# Bordetella pertussis nadE Glutamine-dependent NAD(+) synthetase

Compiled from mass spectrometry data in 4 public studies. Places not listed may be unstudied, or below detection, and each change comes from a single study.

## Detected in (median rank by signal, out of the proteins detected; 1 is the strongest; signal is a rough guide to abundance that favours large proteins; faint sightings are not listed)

- cultured cells [no. 600 of 1500 (4 studies, 370 to 680)]

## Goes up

- hfq deletion vs wild type, both in iron-replete medium, in Bordetella pertussis Tohama I cultured in Steiner-Scholte medium: 2.1x (n=4)

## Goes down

- iron-depleted vs iron-replete medium, hfq mutant, in Bordetella pertussis Tohama I cultured in Steiner-Scholte medium: 2.1x (n=4)